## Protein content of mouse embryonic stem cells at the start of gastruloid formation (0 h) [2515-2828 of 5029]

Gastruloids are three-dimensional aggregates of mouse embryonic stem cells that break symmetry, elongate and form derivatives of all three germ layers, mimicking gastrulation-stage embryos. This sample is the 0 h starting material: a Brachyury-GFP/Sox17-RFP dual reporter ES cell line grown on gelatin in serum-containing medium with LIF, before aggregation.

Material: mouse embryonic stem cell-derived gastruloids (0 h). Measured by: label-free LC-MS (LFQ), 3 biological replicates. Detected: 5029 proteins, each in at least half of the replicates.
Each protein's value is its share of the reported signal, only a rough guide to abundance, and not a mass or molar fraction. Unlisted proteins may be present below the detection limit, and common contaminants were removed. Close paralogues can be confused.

| gene | protein | amount (ppm) | detected in |
| --- | --- | --- | --- |
| Rsl24d1 | Probable ribosome biogenesis protein RLP24 | 32 | 3/3 |
| Ndufs4 | NADH dehydrogenase [ubiquinone] iron-sulfur protein 4, mitochondrial | 32 | 3/3 |
| Ppp1r14b | Protein phosphatase 1 regulatory subunit 14B | 32 | 3/3 |
| Ndufb10 | NADH dehydrogenase [ubiquinone] 1 beta subcomplex subunit 10 | 32 | 3/3 |
| Tma16 | Translation machinery-associated protein 16 | 32 | 3/3 |
| Helb | DNA helicase B | 32 | 3/3 |
| Tmem33 | Transmembrane protein 33 | 32 | 3/3 |
| Bckdhb | 2-oxoisovalerate dehydrogenase subunit beta, mitochondrial | 32 | 3/3 |
| Gtf3c1 | General transcription factor 3C polypeptide 1 | 32 | 3/3 |
| Ythdc1 | YTH domain-containing protein 1 | 32 | 3/3 |
| Arl1 | ADP-ribosylation factor-like protein 1 | 32 | 3/3 |
| Tcf20 | Transcription factor 20 | 32 | 3/3 |
| Epha2 | Ephrin type-A receptor 2 | 32 | 3/3 |
| Mprip | Myosin phosphatase Rho-interacting protein | 32 | 3/3 |
| Fkbp8 | Peptidyl-prolyl cis-trans isomerase FKBP8 | 32 | 3/3 |
| Fbxw11 | F-box/WD repeat-containing protein 11 | 32 | 3/3 |
| Mrpl45 | Large ribosomal subunit protein mL45 | 32 | 3/3 |
| Map4k4 | non-specific serine/threonine protein kinase | 32 | 3/3 |
| Jpt1 | Jupiter microtubule associated homolog 1 | 32 | 3/3 |
| Rab3gap2 | Rab3 GTPase-activating protein non-catalytic subunit | 32 | 3/3 |
| Yy1 | Transcriptional repressor protein YY1 | 32 | 3/3 |
| Rcn1 | Reticulocalbin-1 | 32 | 3/3 |
| Ubxn4 | UBX domain-containing protein 4 | 32 | 3/3 |
| Exosc6 | Exosome complex component MTR3 | 32 | 3/3 |
| Dcun1d5 | DCN1-like protein 5 | 32 | 3/3 |
| Usp8 | Ubiquitin carboxyl-terminal hydrolase 8 | 32 | 3/3 |
| Resf1 | Retroelement silencing factor 1 | 32 | 3/3 |
| H2bu2/H2bc26/H2bc21 | H2B.U histone 2 | 32 | 3/3 |
| Med4 | Mediator of RNA polymerase II transcription subunit 4 | 32 | 3/3 |
| Lamp2 | Lysosome-associated membrane glycoprotein 2 | 32 | 3/3 |
| Tasor | Protein TASOR | 32 | 3/3 |
| Pex14 | Peroxisomal membrane protein PEX14 | 31 | 3/3 |
| Aen | Apoptosis-enhancing nuclease | 31 | 3/3 |
| Pex19 | Peroxisomal biogenesis factor 19 | 31 | 3/3 |
| Icam1 | Intercellular adhesion molecule 1 | 31 | 3/3 |
| Trappc8 | TPPC8 first Ig-like domain-containing protein | 31 | 3/3 |
| Ncoa5 | Nuclear receptor coactivator 5 | 31 | 3/3 |
| Ankrd28 | Serine/threonine-protein phosphatase 6 regulatory ankyrin repeat subunit A | 31 | 3/3 |
| Cgn | Cingulin | 31 | 3/3 |
| Uri1 | Unconventional prefoldin RPB5 interactor | 31 | 3/3 |
| Chd7 | Chromodomain-helicase-DNA-binding protein 7 | 31 | 3/3 |
| Cfap36 | Cilia- and flagella-associated protein 36 | 31 | 3/3 |
| Setd3 | Actin-histidine N-methyltransferase | 31 | 3/3 |
| Mrps31 | Small ribosomal subunit protein mS31 | 31 | 3/3 |
| Ptprf | Receptor-type tyrosine-protein phosphatase F | 31 | 3/3 |
| Appl1 | DCC-interacting protein 13-alpha | 31 | 3/3 |
| Tomm20 | Mitochondrial import receptor subunit TOM20 homolog | 31 | 3/3 |
| Cox6a1 | Cytochrome c oxidase subunit 6A1, mitochondrial | 31 | 3/3 |
| Ociad1 | OCIA domain-containing protein 1 | 31 | 3/3 |
| Atp6v1f | V-type proton ATPase subunit F | 31 | 3/3 |
| Terf1 | Telomeric repeat-binding factor 1 | 31 | 3/3 |
| Ercc6l | DNA excision repair protein ERCC-6-like | 31 | 3/3 |
| Armc8 | Armadillo repeat-containing protein 8 | 31 | 3/3 |
| Spin1 | Spindlin-1 | 31 | 3/3 |
| Phf6 | PHD finger protein 6 | 31 | 3/3 |
| Ccdc124 | Coiled-coil domain-containing protein 124 | 31 | 3/3 |
| Jmjd6 | Bifunctional arginine demethylase and lysyl-hydroxylase JMJD6 | 31 | 3/3 |
| Mrpl11 | Large ribosomal subunit protein uL11m | 31 | 3/3 |
| Nfyc | Nuclear transcription factor Y subunit gamma | 31 | 3/3 |
| Mrpl4 | Large ribosomal subunit protein uL4m | 31 | 3/3 |
| Hbs1l | HBS1-like protein | 31 | 3/3 |
| Mtr | Methionine synthase | 31 | 3/3 |
| Zmpste24 | CAAX prenyl protease 1 homolog | 31 | 3/3 |
| Aldh3a2 | Aldehyde dehydrogenase family 3 member A2 | 31 | 3/3 |
| Aldh5a1 | Succinate-semialdehyde dehydrogenase, mitochondrial | 31 | 3/3 |
| Tsg101 | Tumor susceptibility gene 101 protein | 30 | 3/3 |
| Mpst | 3-mercaptopyruvate sulfurtransferase | 30 | 3/3 |
| Tfcp2l1 | Transcription factor CP2-like protein 1 | 30 | 3/3 |
| Paox | Peroxisomal N(1)-acetyl-spermine/spermidine oxidase | 30 | 3/3 |
| Mrpl1 | Large ribosomal subunit protein uL1m | 30 | 3/3 |
| Slc4a1ap | Solute carrier family 4 (anion exchanger), member 1, adaptor protein | 30 | 3/3 |
| Mydgf | Myeloid-derived growth factor | 30 | 3/3 |
| Rnaseh2a | Ribonuclease H2 subunit A | 30 | 3/3 |
| Ubr1 | E3 ubiquitin-protein ligase UBR1 | 30 | 3/3 |
| Marcks | Myristoylated alanine-rich C-kinase substrate | 30 | 3/3 |
| Slk | STE20-like serine/threonine-protein kinase | 30 | 3/3 |
| Naa20 | N-alpha-acetyltransferase 20 | 30 | 3/3 |
| Pih1d1 | PIH1 domain-containing protein 1 | 30 | 3/3 |
| Rbm7 | RNA-binding protein 7 | 30 | 3/3 |
| Trmt10c | tRNA methyltransferase 10 homolog C | 30 | 3/3 |
| Gid8 | Glucose-induced degradation protein 8 homolog | 30 | 3/3 |
| Arih2 | E3 ubiquitin-protein ligase ARIH2 | 30 | 3/3 |
| Cmss1 | Protein CMSS1 | 30 | 3/3 |
| Add1 | Alpha-adducin | 30 | 3/3 |
| Safb2 | Scaffold attachment factor B2 | 30 | 3/3 |
| Mrps35 | Small ribosomal subunit protein mS35 | 30 | 3/3 |
| Dock6 | Dedicator of cytokinesis protein 6 | 30 | 3/3 |
| Napg | Gamma-soluble NSF attachment protein | 30 | 3/3 |
| Ifitm3 | Interferon-induced transmembrane protein 3 | 30 | 3/3 |
| P3h1 | Prolyl 3-hydroxylase 1 | 30 | 3/3 |
| Cwf19l1 | CWF19-like protein 1 | 30 | 3/3 |
| Bub1b | Mitotic checkpoint serine/threonine-protein kinase BUB1 beta | 30 | 3/3 |
| Hypk | Huntingtin-interacting protein K | 30 | 3/3 |
| Prpf38b | Pre-mRNA-splicing factor 38B | 30 | 3/3 |
| Gnb2 | Guanine nucleotide-binding protein G(I)/G(S)/G(T) subunit beta-2 | 30 | 3/3 |
| Strn4 | Striatin-4 | 30 | 3/3 |
| Thg1l | Probable tRNA(His) guanylyltransferase | 30 | 3/3 |
| Abracl | Costars family protein ABRACL | 30 | 3/3 |
| Castor1 | Cytosolic arginine sensor for mTORC1 subunit 1 | 30 | 3/3 |
| Fastkd2 | FAST kinase domain-containing protein 2, mitochondrial | 30 | 3/3 |
| Marchf5 | E3 ubiquitin-protein ligase MARCHF5 | 30 | 3/3 |
| Ppie | Peptidyl-prolyl cis-trans isomerase E | 29 | 3/3 |
| Smad2 | Mothers against decapentaplegic homolog 2 | 29 | 3/3 |
| Nova2 | RNA-binding protein Nova-2 | 29 | 3/3 |
| Iqcb1 | IQ calmodulin-binding motif-containing protein 1 | 29 | 3/3 |
| Mrps2 | Small ribosomal subunit protein uS2m | 29 | 3/3 |
| Srbd1 | S1 RNA-binding domain-containing protein 1 | 29 | 3/3 |
| Dohh | Deoxyhypusine hydroxylase | 29 | 3/3 |
| Tmem263 | Transmembrane protein 263 | 29 | 3/3 |
| Fah | Fumarylacetoacetase | 29 | 3/3 |
| Ubl7 | Ubiquitin-like protein 7 | 29 | 3/3 |
| Chchd6 | MICOS complex subunit Mic25 | 29 | 3/3 |
| Cops7b | COP9 signalosome complex subunit 7b | 29 | 3/3 |
| Dpm1 | Dolichol-phosphate mannosyltransferase subunit 1 | 29 | 3/3 |
| Atp13a1 | Endoplasmic reticulum transmembrane helix translocase | 29 | 3/3 |
| Sumf2 | Inactive C-alpha-formylglycine-generating enzyme 2 | 29 | 3/3 |
| Sri | Sorcin | 29 | 3/3 |
| Oard1 | ADP-ribose glycohydrolase OARD1 | 29 | 3/3 |
| Aasdhppt | L-aminoadipate-semialdehyde dehydrogenase-phosphopantetheinyl transferase | 29 | 3/3 |
| Dido1 | Death-inducer obliterator 1 | 29 | 3/3 |
| Topbp1 | DNA topoisomerase 2-binding protein 1 | 29 | 3/3 |
| Nepro | Nucleolus and neural progenitor protein | 29 | 3/3 |
| Rsrc2 | Arginine/serine-rich coiled-coil protein 2 | 29 | 3/3 |
| Eri1 | 3'-5' exoribonuclease 1 | 29 | 3/3 |
| Tmx1 | Thioredoxin-related transmembrane protein 1 | 29 | 3/3 |
| Znf598 | E3 ubiquitin-protein ligase ZNF598 | 29 | 3/3 |
| Tom1 | Target of Myb1 membrane trafficking protein | 29 | 3/3 |
| Crip2 | Cysteine-rich protein 2 | 29 | 3/3 |
| Tst | Thiosulfate sulfurtransferase | 29 | 3/3 |
| Epb41 | Protein 4.1 | 29 | 3/3 |
| Rad54l2 | Helicase ARIP4 | 29 | 3/3 |
| Rab35 | Ras-related protein Rab-35 | 29 | 3/3 |
| Mia2 | Melanoma inhibitory activity protein 2 | 29 | 3/3 |
| Drap1 | Dr1-associated corepressor | 29 | 3/3 |
| Pnkp | Bifunctional polynucleotide phosphatase/kinase | 29 | 3/3 |
| Cpsf7 | Cleavage and polyadenylation specificity factor subunit 7 | 29 | 3/3 |
| Ptk2 | Focal adhesion kinase 1 | 29 | 3/3 |
| Dnajc19 | Mitochondrial import inner membrane translocase subunit TIM14 | 29 | 3/3 |
| Fads2 | Acyl-CoA 6-desaturase | 29 | 3/3 |
| Dvl2 | Segment polarity protein dishevelled homolog DVL-2 | 29 | 3/3 |
| Lancl1 | Glutathione S-transferase LANCL1 | 29 | 3/3 |
| Mtnd1 | NADH-ubiquinone oxidoreductase chain 1 | 29 | 3/3 |
| Rabgap1 | Rab GTPase-activating protein 1 | 29 | 3/3 |
| Agk | Acylglycerol kinase, mitochondrial | 29 | 3/3 |
| Blm | RecQ-like DNA helicase BLM | 29 | 3/3 |
| Nelfa | Negative elongation factor A | 29 | 3/3 |
| Mrpl46 | Large ribosomal subunit protein mL46 | 29 | 3/3 |
| Tut4 | Terminal uridylyltransferase 4 | 29 | 3/3 |
| Nudt2 | Bis(5'-nucleosyl)-tetraphosphatase [asymmetrical] | 29 | 3/3 |
| Rars2 | Probable arginine--tRNA ligase, mitochondrial | 29 | 3/3 |
| Taf5 | Transcription initiation factor TFIID subunit 5 | 28 | 3/3 |
| Zc3h13 | Zinc finger CCCH domain-containing protein 13 | 28 | 3/3 |
| Lrp2 | Low-density lipoprotein receptor-related protein 2 | 28 | 3/3 |
| Mrpl23 | Large ribosomal subunit protein uL23m | 28 | 3/3 |
| Ogfr | Opioid growth factor receptor | 28 | 3/3 |
| Glrx | Glutaredoxin-1 | 28 | 3/3 |
| Usp34 | Ubiquitin carboxyl-terminal hydrolase 34 | 28 | 3/3 |
| Utp14b | U3 small nucleolar RNA-associated protein 14 homolog B | 28 | 3/3 |
| Htatsf1 | 17S U2 SnRNP complex component HTATSF1 | 28 | 3/3 |
| Ltv1 | Protein LTV1 homolog | 28 | 3/3 |
| Ntmt1 | N-terminal Xaa-Pro-Lys N-methyltransferase 1 | 28 | 3/3 |
| Erc1 | ELKS/Rab6-interacting/CAST family member 1 | 28 | 3/3 |
| Smg8 | Nonsense-mediated mRNA decay factor SMG8 | 28 | 3/3 |
| Cdc40 | Pre-mRNA-processing factor 17 | 28 | 3/3 |
| Wasf2 | Actin-binding protein WASF2 | 28 | 3/3 |
| Skic2 | Superkiller complex protein 2 | 28 | 3/3 |
| Trmt5 | tRNA (guanine(37)-N(1))-methyltransferase | 28 | 3/3 |
| Bdh1 | D-beta-hydroxybutyrate dehydrogenase, mitochondrial | 28 | 3/3 |
| Ercc3 | General transcription and DNA repair factor IIH helicase/translocase subunit XPB | 28 | 3/3 |
| Med17 | Mediator of RNA polymerase II transcription subunit 17 | 28 | 3/3 |
| Fancd2 | Fanconi anemia group D2 protein homolog | 28 | 3/3 |
| Cog3 | Conserved oligomeric Golgi complex subunit 3 | 28 | 3/3 |
| Ttf2 | Transcription termination factor 2 | 28 | 3/3 |
| Sars2 | Serine--tRNA ligase, mitochondrial | 28 | 3/3 |
| Ier3ip1 | Immediate early response 3-interacting protein 1 | 28 | 3/3 |
| Rpp40 | Ribonuclease P protein subunit p40 | 28 | 3/3 |
| Ppme1 | Protein phosphatase methylesterase 1 | 28 | 3/3 |
| Pik3r4 | Phosphoinositide 3-kinase regulatory subunit 4 | 28 | 3/3 |
| Recql5 | ATP-dependent DNA helicase Q5 | 28 | 3/3 |
| Tsen34 | tRNA-splicing endonuclease subunit Sen34 | 28 | 3/3 |
| Sec61g | Protein transport protein Sec61 subunit gamma | 28 | 3/3 |
| Mrpl14 | Large ribosomal subunit protein uL14m | 28 | 3/3 |
| Melk | Maternal embryonic leucine zipper kinase | 28 | 3/3 |
| Dbn1 | Drebrin | 28 | 3/3 |
| Stx12 | Syntaxin-12 | 28 | 3/3 |
| Taok1 | Serine/threonine-protein kinase TAO1 | 28 | 3/3 |
| Polr2j | DNA-directed RNA polymerase II subunit RPB11 | 28 | 3/3 |
| Pcnt | Pericentrin | 28 | 3/3 |
| Cds2 | Phosphatidate cytidylyltransferase 2 | 28 | 3/3 |
| Ssr4 | Translocon-associated protein subunit delta | 28 | 3/3 |
| Gpa33 | Cell surface A33 antigen | 28 | 3/3 |
| Hdhd2 | Haloacid dehalogenase-like hydrolase domain-containing protein 2 | 28 | 3/3 |
| Exosc1 | Exosome complex component CSL4 | 28 | 3/3 |
| Fam98a | Protein FAM98A | 27 | 3/3 |
| Glrx5 | Glutaredoxin-related protein 5, mitochondrial | 27 | 3/3 |
| Lpcat3 | Lysophospholipid acyltransferase 5 | 27 | 3/3 |
| Dtd2 | D-aminoacyl-tRNA deacylase 2 | 27 | 3/3 |
| Nhlrc2 | NHL repeat-containing protein 2 | 27 | 3/3 |
| Prkag1 | 5'-AMP-activated protein kinase subunit gamma-1 | 27 | 3/3 |
| Tmx3 | Protein disulfide-isomerase TMX3 | 27 | 3/3 |
| Rheb | GTP-binding protein Rheb | 27 | 3/3 |
| Ctsa | Lysosomal protective protein | 27 | 3/3 |
| Gnai3 | Guanine nucleotide-binding protein G(i) subunit alpha-3 | 27 | 3/3 |
| Sec24b | SEC24 homolog B, COPII coat complex component | 27 | 3/3 |
| H1f10 | H1 histone family, member X | 27 | 3/3 |
| Pold3 | DNA polymerase delta subunit 3 | 27 | 3/3 |
| Prp4k | Serine/threonine-protein kinase PRP4 homolog | 27 | 3/3 |
| Atad5 | ATPase family AAA domain-containing protein 5 | 27 | 3/3 |
| Q91V76 | Ester hydrolase C11orf54 homolog | 27 | 3/3 |
| Hemk2 | Methyltransferase HEMK2 | 27 | 3/3 |
| Arpc5l | Actin-related protein 2/3 complex subunit 5-like protein | 27 | 3/3 |
| Poglut1 | Protein O-glucosyltransferase 1 | 27 | 3/3 |
| Ndufa7 | NADH dehydrogenase [ubiquinone] 1 alpha subcomplex subunit 7 | 27 | 3/3 |
| Igfbp2 | Insulin-like growth factor-binding protein 2 | 27 | 3/3 |
| Mrpl16 | Large ribosomal subunit protein uL16m | 27 | 3/3 |
| Mettl3 | N(6)-adenosine-methyltransferase catalytic subunit METTL3 | 27 | 3/3 |
| Cc2d1b | Coiled-coil and C2 domain-containing protein 1B | 27 | 3/3 |
| Asph | Aspartyl/asparaginyl beta-hydroxylase | 27 | 3/3 |
| Blvra | Biliverdin reductase A | 27 | 3/3 |
| Gng2 | Guanine nucleotide-binding protein G(I)/G(S)/G(O) subunit gamma-2 | 27 | 3/3 |
| Gltp | Glycolipid transfer protein | 27 | 3/3 |
| Stxbp2 | Syntaxin-binding protein 2 | 27 | 3/3 |
| Ampd2 | AMP deaminase 2 | 27 | 3/3 |
| Lims1 | LIM and senescent cell antigen-like-containing domain protein 1 | 27 | 3/3 |
| Lage3 | EKC/KEOPS complex subunit Lage3 | 27 | 3/3 |
| Tut7 | Terminal uridylyltransferase 7 | 26 | 2/3 |
| Spout1 | 28S rRNA (uridine-N(3))-methyltransferase | 26 | 3/3 |
| Armt1 | Damage-control phosphatase ARMT1 | 26 | 3/3 |
| RO60 | RNA-binding protein Ro60 | 26 | 3/3 |
| Gins2 | DNA replication complex GINS protein PSF2 | 26 | 3/3 |
| Cemip2 | Cell surface hyaluronidase | 26 | 3/3 |
| Ctsz | Cathepsin Z | 26 | 3/3 |
| Lpcat1 | Lysophosphatidylcholine acyltransferase 1 | 26 | 3/3 |
| Nptn | Neuroplastin | 26 | 3/3 |
| Efcab3 | EF-hand calcium binding domain 3 | 26 | 3/3 |
| Mcm3ap | Germinal-center associated nuclear protein | 26 | 3/3 |
| Ube2g1 | Ubiquitin-conjugating enzyme E2 G1 | 26 | 3/3 |
| Dhx16 | Pre-mRNA-splicing factor ATP-dependent RNA helicase DHX16 | 26 | 3/3 |
| Usp24 | Ubiquitin carboxyl-terminal hydrolase 24 | 26 | 3/3 |
| Dctn4 | Dynactin subunit 4 | 26 | 3/3 |
| Hs1bp3 | HCLS1-binding protein 3 | 26 | 3/3 |
| Gnpat | Dihydroxyacetone phosphate acyltransferase | 26 | 3/3 |
| Fis1 | Mitochondrial fission 1 protein | 26 | 3/3 |
| Ncbp3 | Nuclear cap-binding protein subunit 3 | 26 | 3/3 |
| Gsk3b | Glycogen synthase kinase-3 beta | 26 | 3/3 |
| Wrnip1 | ATPase WRNIP1 | 26 | 3/3 |
| Lcmt1 | Leucine carboxyl methyltransferase 1 | 26 | 3/3 |
| Toe1 | Target of EGR1 protein 1 | 26 | 3/3 |
| Slc27a2 | Long-chain fatty acid transport protein 2 | 26 | 3/3 |
| Isy1 | Pre-mRNA-splicing factor ISY1 homolog | 26 | 3/3 |
| Ankle2 | Ankyrin repeat and LEM domain-containing protein 2 | 26 | 3/3 |
| Spcs3 | Signal peptidase complex subunit 3 | 26 | 3/3 |
| Eci2 | Enoyl-CoA delta isomerase 2 | 26 | 3/3 |
| Cog4 | Conserved oligomeric Golgi complex subunit 4 | 26 | 3/3 |
| Arl6ip5 | PRA1 family protein 3 | 26 | 3/3 |
| Polr3b | DNA-directed RNA polymerase III subunit RPC2 | 26 | 3/3 |
| Ndufb4 | NADH dehydrogenase [ubiquinone] 1 beta subcomplex subunit 4 | 26 | 3/3 |
| Amdhd2 | N-acetylglucosamine-6-phosphate deacetylase | 26 | 3/3 |
| Abt1 | Activator of basal transcription 1 | 26 | 3/3 |
| Zbtb8os | Protein archease | 26 | 3/3 |
| Derl1 | Derlin-1 | 26 | 3/3 |
| Snapin | SNARE-associated protein Snapin | 26 | 3/3 |
| Mphosph8 | M-phase phosphoprotein 8 | 26 | 3/3 |
| Mrpl41 | Large ribosomal subunit protein mL41 | 26 | 3/3 |
| Fnbp4 | Formin-binding protein 4 | 26 | 3/3 |
| Mrpl28 | Large ribosomal subunit protein bL28m | 26 | 3/3 |
| Lancl2 | LanC-like protein 2 | 26 | 3/3 |
| Smad4 | Mothers against decapentaplegic homolog 4 | 25 | 3/3 |
| Sugp1 | SURP and G-patch domain-containing protein 1 | 25 | 3/3 |
| Fads1 | Acyl-CoA (8-3)-desaturase | 25 | 3/3 |
| Polr1d | DNA-directed RNA polymerases I and III subunit RPAC2 | 25 | 3/3 |
| Arl2 | ADP-ribosylation factor-like protein 2 | 25 | 3/3 |
| Gfer | FAD-linked sulfhydryl oxidase ALR | 25 | 3/3 |
| Tfb1m | Dimethyladenosine transferase 1, mitochondrial | 25 | 3/3 |
| Rpusd2 | Pseudouridylate synthase RPUSD2 | 25 | 3/3 |
| Wdr70 | WD repeat-containing protein 70 | 25 | 3/3 |
| Taf9/Taf9b | Transcription initiation factor TFIID subunit 9 | 25 | 3/3 |
| Gtf3c4 | General transcription factor 3C polypeptide 4 | 25 | 3/3 |
| Jmjd1c | Probable JmjC domain-containing histone demethylation protein 2C | 25 | 3/3 |
| Zng1 | Zinc-regulated GTPase metalloprotein activator 1 | 25 | 3/3 |
| Osbpl9 | Oxysterol-binding protein-related protein 9 | 25 | 3/3 |
| Trappc12 | Trafficking protein particle complex subunit 12 | 25 | 3/3 |
| Ung | Uracil-DNA glycosylase | 25 | 3/3 |
| L2hgdh | L-2-hydroxyglutarate dehydrogenase, mitochondrial | 25 | 3/3 |
| Utp23 | rRNA-processing protein UTP23 homolog | 25 | 3/3 |
| Mrpl43 | Large ribosomal subunit protein mL43 | 25 | 3/3 |
| Mtmr7 | Phosphatidylinositol-3-phosphate phosphatase MTMR7 | 25 | 3/3 |
| Ska3 | SKA complex subunit 3 | 25 | 3/3 |
| Rpl37 | Large ribosomal subunit protein eL37 | 25 | 2/3 |
| Mcat | Malonyl-CoA-acyl carrier protein transacylase, mitochondrial | 25 | 3/3 |
| Rbbp6 | E3 ubiquitin-protein ligase RBBP6 | 25 | 3/3 |
| Nom1 | Nucleolar MIF4G domain-containing protein 1 | 25 | 3/3 |
| IntS13 | Integrator complex subunit 13 | 25 | 3/3 |
| Phc1 | Polyhomeotic-like protein 1 | 25 | 3/3 |
| Rer1 | Protein RER1 | 25 | 3/3 |
| QNG1 | Queuosine 5'-phosphate N-glycosylase/hydrolase | 25 | 3/3 |
| Hpcal1 | Hippocalcin-like protein 1 | 25 | 3/3 |
| Ergic1 | Endoplasmic reticulum-Golgi intermediate compartment protein 1 | 25 | 3/3 |
| Scyl2 | SCY1-like protein 2 | 25 | 3/3 |
| Qtrt2 | Queuine tRNA-ribosyltransferase accessory subunit 2 | 25 | 3/3 |
| Brms1 | Breast cancer metastasis-suppressor 1 homolog | 25 | 3/3 |
| Ina | Alpha-internexin | 25 | 3/3 |
| Ndufa2 | NADH dehydrogenase [ubiquinone] 1 alpha subcomplex subunit 2 | 25 | 3/3 |
| Vamp3/Vamp2 | Vesicle-associated membrane protein 3 | 25 | 3/3 |
| Bend3 | BEN domain-containing protein 3 | 25 | 3/3 |
| Lnpep | Leucyl-cystinyl aminopeptidase | 25 | 3/3 |
| Rbm5 | RNA-binding protein 5 | 25 | 3/3 |
| Pawr | PRKC apoptosis WT1 regulator protein | 25 | 3/3 |
| Myo5a | Unconventional myosin-Va | 25 | 3/3 |
| Ppcs | Phosphopantothenate--cysteine ligase | 25 | 3/3 |
| Mtmr9 | Myotubularin-related protein 9 | 25 | 3/3 |
| Tuft1 | Tuftelin | 25 | 2/3 |
| Phf23 | PHD finger protein 23 | 25 | 3/3 |
| Brca1 | Breast cancer type 1 susceptibility protein homolog | 25 | 3/3 |